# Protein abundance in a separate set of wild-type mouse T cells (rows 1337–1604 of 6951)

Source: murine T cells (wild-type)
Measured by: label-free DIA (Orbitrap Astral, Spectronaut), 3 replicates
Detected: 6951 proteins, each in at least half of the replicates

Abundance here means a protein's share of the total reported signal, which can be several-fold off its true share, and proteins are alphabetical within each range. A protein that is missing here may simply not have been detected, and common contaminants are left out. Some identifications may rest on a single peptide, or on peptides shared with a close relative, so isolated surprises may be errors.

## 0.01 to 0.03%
gene	name
Abi1	Abl interactor 1
Ablim1	Actin-binding LIM protein 1
Acaca	Acetyl-CoA carboxylase 1
Acot13	Acyl-coenzyme A thioesterase 13
Acot9	Acyl-coenzyme A thioesterase 9, mitochondrial
Actr1a	Alpha-centractin
Add3	Gamma-adducin
Ago2	Protein argonaute-2
Akr1e2	1,5-anhydro-D-fructose reductase
Ampd2	AMP deaminase 2
Anapc7	Anaphase-promoting complex subunit 7
Ankle2	Ankyrin repeat and LEM domain-containing protein 2
Ankrd44	Serine/threonine-protein phosphatase 6 regulatory ankyrin repeat subunit B
Apeh	Acylamino-acid-releasing enzyme
Apip	Methylthioribulose-1-phosphate dehydratase
Atp1b3	Sodium/potassium-transporting ATPase subunit beta-3
Atp6v1h	V-type proton ATPase subunit H
Baz2a	Bromodomain adjacent to zinc finger domain protein 2A
Bcat1	Branched-chain-amino-acid aminotransferase, cytosolic
Bin1	Myc box-dependent-interacting protein 1
Birc6	Dual E2 ubiquitin-conjugating enzyme/E3 ubiquitin-protein ligase BIRC6
Brd4	Bromodomain-containing protein 4
Bud31	Protein BUD31 homolog
Capn1	Calpain-1 catalytic subunit
Cbfb	Core-binding factor subunit beta
Cc2d1b	Coiled-coil and C2 domain-containing protein 1B
Cd2bp2	CD2 antigen cytoplasmic tail-binding protein 2
Cd3e	T-cell surface glycoprotein CD3 epsilon chain
Cd47	Leukocyte surface antigen CD47
Cdca5	Sororin
Cdk2	Cyclin-dependent kinase 2
Cep55	Centrosomal protein of 55 kDa
Chordc1	Cysteine and histidine-rich domain-containing protein 1
Ciao2b	Cytosolic iron-sulfur assembly component 2B
Ciapin1	Anamorsin
Clic4	Chloride intracellular channel protein 4
Cluh	Clustered mitochondria protein homolog
Cmtm7	CKLF-like MARVEL transmembrane domain-containing protein 7
Cnot1	CCR4-NOT transcription complex subunit 1
Cnot10	CCR4-NOT transcription complex subunit 10
Coasy	Bifunctional coenzyme A synthase
Cog5	Conserved oligomeric Golgi complex subunit 5
Cope	Coatomer subunit epsilon
Cops2	COP9 signalosome complex subunit 2
Cops3	COP9 signalosome complex subunit 3
Cops7a	COP9 signalosome complex subunit 7a
Coro2a	Coronin-2A
Cpox	Oxygen-dependent coproporphyrinogen-III oxidase, mitochondrial
Cpsf3	Cleavage and polyadenylation specificity factor subunit 3
Crlf3	Cytokine receptor-like factor 3
Csnk2a2	Casein kinase II subunit alpha'
Cstf1	Cleavage stimulation factor subunit 1
Ctbp1	C-terminal-binding protein 1
Ctsc	Dipeptidyl peptidase 1
Czib	CXXC motif containing zinc binding protein
Dap	Death-associated protein 1
Dld	Dihydrolipoyl dehydrogenase, mitochondrial
Dnajc7	DnaJ homolog subfamily C member 7
Dnpep	Aspartyl aminopeptidase
Dnph1	5-hydroxymethyl-dUMP N-hydrolase
Dpysl3	Dihydropyrimidinase-related protein 3
Dync1i2	Cytoplasmic dynein 1 intermediate chain 2
Ecpas	Proteasome adapter and scaffold protein ECM29
Eif2b5	Translation initiation factor eIF2B subunit epsilon
Elp1	Elongator complex protein 1
Eny2	Transcription and mRNA export factor ENY2
Eps15l1	Epidermal growth factor receptor substrate 15-like 1
Erap1	Endoplasmic reticulum aminopeptidase 1
Exoc8	Exocyst complex component 8
Exosc1	Exosome complex component CSL4
Exosc5	Exosome complex component RRP46
Exosc8	Exosome complex component RRP43
Exosc9	Exosome complex component RRP45
Faf1	FAS-associated factor 1
Fhl3	Four and a half LIM domains protein 3
Flii	Protein flightless-1 homolog
Fmr1	Fragile X messenger ribonucleoprotein 1
Foxk1	Forkhead box protein K1
Fxr2	RNA-binding protein FXR2
Fyb1	FYN-binding protein 1
Fyn	Tyrosine-protein kinase Fyn
Gfus	GDP-L-fucose synthase
Git1	ARF GTPase-activating protein GIT1
Glg1	Golgi apparatus protein 1
Glrx5	Glutaredoxin-related protein 5, mitochondrial
Gmppb	Mannose-1-phosphate guanylyltransferase catalytic subunit beta
Gmpr2	GMP reductase 2
Gnas	Guanine nucleotide-binding protein G(s) subunit alpha isoforms short
Gnpda1	Glucosamine-6-phosphate deaminase 1
Gorasp2	Golgi reassembly-stacking protein 2
Gpd2	Glycerol-3-phosphate dehydrogenase, mitochondrial
Gphn	Gephyrin
Grwd1	Glutamate-rich WD repeat-containing protein 1
Gzme	Granzyme E
H2bc26/H2bu2	Histone H2B type 3-B
Hadha	Trifunctional enzyme subunit alpha, mitochondrial
Hat1	Histone acetyltransferase type B catalytic subunit
Hemgn	Hemogen
Hexb	Beta-hexosaminidase subunit beta
Hexim1	Protein HEXIM1
Hibadh	3-hydroxyisobutyrate dehydrogenase, mitochondrial
Hirip3	HIRA-interacting protein 3
Hmgcl	Hydroxymethylglutaryl-CoA lyase, mitochondrial
Hmox2	Heme oxygenase 2
Hspa14	Heat shock 70 kDa protein 14
Igf2r	Cation-independent mannose-6-phosphate receptor
Ilf3	Interleukin enhancer-binding factor 3
Ipo4	Importin-4
Iqgap2	Ras GTPase-activating-like protein IQGAP2
Isoc1	Isochorismatase domain-containing protein 1
Itpa	Inosine triphosphate pyrophosphatase
Itsn2	Intersectin-2
Kpna2	Importin subunit alpha-1
Lap3	Cytosol aminopeptidase
Lars1	Leucine--tRNA ligase, cytoplasmic
Lnpep	Leucyl-cystinyl aminopeptidase
Luc7l3	Luc7-like protein 3
M6pr	Cation-dependent mannose-6-phosphate receptor
Mak16	Protein MAK16 homolog
Malt1	Mucosa-associated lymphoid tissue lymphoma translocation protein 1 homolog
Manf	Mesencephalic astrocyte-derived neurotrophic factor
Mesd	LRP chaperone MESD
Mlec	Malectin
Mogs	Mannosyl-oligosaccharide glucosidase
Mtdh	Protein LYRIC
Mvd	Diphosphomevalonate decarboxylase
Myo18a	Unconventional myosin-XVIIIa
Myo5a	Unconventional myosin-Va
Naa50	N-alpha-acetyltransferase 50
Napg	Gamma-soluble NSF attachment protein
Ncaph	Condensin complex subunit 2
Nckap1l	Nck-associated protein 1-like
Nedd4	E3 ubiquitin-protein ligase NEDD4
Nif3l1	NIF3-like protein 1
Nktr	NK-tumor recognition protein
Nol11	Nucleolar protein 11
Nop14	Nucleolar protein 14
Nploc4	Nuclear protein localization protein 4 homolog
Ntan1	Protein N-terminal asparagine amidohydrolase
Nubp1	Cytosolic Fe-S cluster assembly factor NUBP1
Nup160	Nuclear pore complex protein Nup160
Nxf1	Nuclear RNA export factor 1
Ogfr	Opioid growth factor receptor
Pacsin2	Protein kinase C and casein kinase substrate in neurons protein 2
Pam16	Mitochondrial import inner membrane translocase subunit TIM16
Paox	Peroxisomal N(1)-acetyl-spermine/spermidine oxidase
Parvg	Gamma-parvin
Pcbp4	Poly(rC)-binding protein 4
Pck2	Phosphoenolpyruvate carboxykinase [GTP], mitochondrial
Pcmt1	Protein-L-isoaspartate(D-aspartate) O-methyltransferase
Pcyt2	Ethanolamine-phosphate cytidylyltransferase
Pdk3	[Pyruvate dehydrogenase (acetyl-transferring)] kinase isozyme 3, mitochondrial
Pdxdc1	Pyridoxal-dependent decarboxylase domain-containing protein 1
Pes1	Pescadillo homolog
Pgk2	Phosphoglycerate kinase 2
Pgm3	Phosphoacetylglucosamine mutase
Phf6	PHD finger protein 6
Picalm	Phosphatidylinositol-binding clathrin assembly protein
Pik3cg	Phosphatidylinositol 4,5-bisphosphate 3-kinase catalytic subunit gamma isoform
Pin1	Peptidyl-prolyl cis-trans isomerase NIMA-interacting 1
Pmm2	Phosphomannomutase 2
Pnkp	Bifunctional polynucleotide phosphatase/kinase
Pola2	DNA polymerase alpha subunit B
Polr2j	DNA-directed RNA polymerase II subunit RPB11
Ppif	Peptidyl-prolyl cis-trans isomerase F, mitochondrial
Ppih	Peptidyl-prolyl cis-trans isomerase H
Ppme1	Protein phosphatase methylesterase 1
Ppp1cb	Serine/threonine-protein phosphatase PP1-beta catalytic subunit
Ppp2r1b	Serine/threonine-protein phosphatase 2A 65 kDa regulatory subunit A beta isoform
Ppp6r3	Serine/threonine-protein phosphatase 6 regulatory subunit 3
Pqbp1	Polyglutamine-binding protein 1
Prim2	DNA primase large subunit
Prpf38a	Pre-mRNA-splicing factor 38A
Prpf4	U4/U6 small nuclear ribonucleoprotein Prp4
Prpf6	Pre-mRNA-processing factor 6
Prpsap1	Phosphoribosyl pyrophosphate synthase-associated protein 1
Prrc1	Protein PRRC1
Prrc2c	Protein PRRC2C
Psip1	PC4 and SFRS1-interacting protein
Psph	Phosphoserine phosphatase
Pura	Transcriptional activator protein Pur-alpha
Qars1	Glutamine--tRNA ligase
Qdpr	Dihydropteridine reductase
Rab21	Ras-related protein Rab-21
Rab27b	Ras-related protein Rab-27B
Rab2a	Ras-related protein Rab-2A
Rae1	mRNA export factor
Reep5	Receptor expression-enhancing protein 5
Rer1	Protein RER1
Rfc5	Replication factor C subunit 5
Ripk1	Receptor-interacting serine/threonine-protein kinase 1
Rnf126	E3 ubiquitin-protein ligase RNF126
Rrbp1	Ribosome-binding protein 1
Rsu1	Ras suppressor protein 1
Rwdd4	RWD domain-containing protein 4
Safb2	Scaffold attachment factor B2
Samsn1	SAM domain-containing protein SAMSN-1
Sar1a	Small COPII coat GTPase SAR1A
Sart3	Spliceosome associated factor 3, U4/U6 recycling protein
Scfd1	Sec1 family domain-containing protein 1
Sdf4	45 kDa calcium-binding protein
Sec11a	Signal peptidase complex catalytic subunit SEC11A
Sec23ip	SEC23-interacting protein
Sec61b	Protein transport protein Sec61 subunit beta
Seh1l	Nucleoporin SEH1
Selplg	P-selectin glycoprotein ligand 1
Sfxn3	Sideroflexin-3
Sh2d1a	SH2 domain-containing protein 1A
Sh3gl1	Endophilin-A2
Sh3glb1	Endophilin-B1
Ska3	SKA complex subunit 3
Skic8	Superkiller complex protein 8
Skp1	S-phase kinase-associated protein 1
Smap	Small acidic protein
Smarcb1	SWI/SNF-related matrix-associated actin-dependent regulator of chromatin subfamily B member 1
Smc3	Structural maintenance of chromosomes protein 3
Smc4	Structural maintenance of chromosomes protein 4
Snw1	SNW domain-containing protein 1
Snx6	Sorting nexin-6
Sod2	Superoxide dismutase [Mn], mitochondrial
Son	Protein SON
Sp110	Sp110 nuclear body protein
Spcs2	Signal peptidase complex subunit 2
Spn	Leukosialin
Srp9	Signal recognition particle 9 kDa protein
Srpk1	SRSF protein kinase 1
Stat4	Signal transducer and activator of transcription 4
Stat6	Signal transducer and transcription activator 6
Stk10	Serine/threonine-protein kinase 10
Stk4	Serine/threonine-protein kinase 4
Stoml2	Stomatin-like protein 2, mitochondrial
Sucla2	Succinate--CoA ligase [ADP-forming] subunit beta, mitochondrial
Supt5h	Transcription elongation factor SPT5
Sympk	Symplekin
Tacc3	Transforming acidic coiled-coil-containing protein 3
Tap1	Antigen peptide transporter 1
Tap2	Antigen peptide transporter 2
Tbcb	Tubulin-folding cofactor B
Timm8b	Mitochondrial import inner membrane translocase subunit Tim8 B
Tomm70	Mitochondrial import receptor subunit TOM70
Top2a	DNA topoisomerase 2-alpha
Tpd52l2	Tumor protein D54
Tra2a	Transformer-2 protein homolog alpha
Trappc13	Trafficking protein particle complex subunit 13
Trmt2a	tRNA (uracil-5-)-methyltransferase homolog A
Tsg101	Tumor susceptibility gene 101 protein
Tsnax	Translin-associated protein X
Tubb4a	Tubulin beta-4A chain
Tubg1	Tubulin gamma-1 chain
Tut7	Terminal uridylyltransferase 7
Tyms	Thymidylate synthase
U2surp	U2 snRNP-associated SURP motif-containing protein
Uap1l1	UDP-N-acetylhexosamine pyrophosphorylase-like protein 1
Uba6	Ubiquitin-like modifier-activating enzyme 6
Ube2o	(E3-independent) E2 ubiquitin-conjugating enzyme UBE2O
Ube2z	Ubiquitin-conjugating enzyme E2 Z
Ubr4	E3 ubiquitin-protein ligase UBR4
Ufc1	Ubiquitin-fold modifier-conjugating enzyme 1
Usp15	Ubiquitin carboxyl-terminal hydrolase 15
Usp7	Ubiquitin carboxyl-terminal hydrolase 7
Usp8	Ubiquitin carboxyl-terminal hydrolase 8
Usp9x	Ubiquitin carboxyl-terminal hydrolase 9X
Vav1	Proto-oncogene vav
Vps29	Vacuolar protein sorting-associated protein 29
Vta1	Vacuolar protein sorting-associated protein VTA1 homolog
Xpo7	Exportin-7
Zbtb8os	Protein archease
Znf207	BUB3-interacting and GLEBS motif-containing protein ZNF207